# Helicobacter pylori rny, Ribonuclease Y

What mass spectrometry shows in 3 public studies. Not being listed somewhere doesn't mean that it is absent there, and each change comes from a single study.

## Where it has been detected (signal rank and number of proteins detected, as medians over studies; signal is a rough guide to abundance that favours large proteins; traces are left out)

- cultured cells: no. 480 of 1100 (3 studies, 470 to 1100)

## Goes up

- trypsin shaving vs no trypsin, 10 min, PFA-fixed cells — shaving supernatant of live Helicobacter pylori strain J99 cells — quantified only in fixed trypsin 10 (n=4)
- trypsin shaving vs no trypsin, 30 min, PFA-fixed cells — shaving supernatant of live Helicobacter pylori strain J99 cells — quantified only in fixed trypsin 30 (n=4)